## Drosophila melanogaster Prp8 – Pre-mRNA processing factor 8 [A1Z8U0]

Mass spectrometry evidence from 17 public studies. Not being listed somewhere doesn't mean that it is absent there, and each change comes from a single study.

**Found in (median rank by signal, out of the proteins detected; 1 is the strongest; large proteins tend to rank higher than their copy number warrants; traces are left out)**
- S2R+ cells; rank 140 of 4200 (1 study)
- head; rank 1300 of 5300 (3 studies, 1100 to 1900)
- prepupa; rank 2000 of 6900 (1 study)
- embryo; rank 980 of 1600 (1 study)
- midgut; rank 1300 of 2400 (1 study)
- whole body; rank 2000 of 4900 (2 studies, 930 to 3100)
- flight muscle; rank 1600 of 2200 (1 study)
- larva; rank 2500 of 5100 (2 studies, 2300 to 2700)
- testis; rank 2800 of 5700 (1 study)

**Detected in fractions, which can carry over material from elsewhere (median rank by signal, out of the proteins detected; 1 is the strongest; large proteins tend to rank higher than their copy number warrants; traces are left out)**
- Kc167 cells, nucleus; rank 29 of 3600 (1 study)
- S2 cells, lipid droplets; rank 220 of 4100 (1 study)
- embryo, nuclear matrix; rank 130 of 1300 (1 study)
- embryo, nucleus; rank 280 of 3600 (1 study)

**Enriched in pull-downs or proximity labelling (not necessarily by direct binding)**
- anti-FLAG pull-downs from nuclear extracts of Drosophila S2 cells | FLAG-dIntS13 wild-type pull-down vs naive cells pull-down | 3x (n=3)
- anti-HA pull-downs from wing imaginal discs of third-instar Drosophila melanogaster larvae | SmD3::HA pull-down vs no-tag control | 18x (n=4)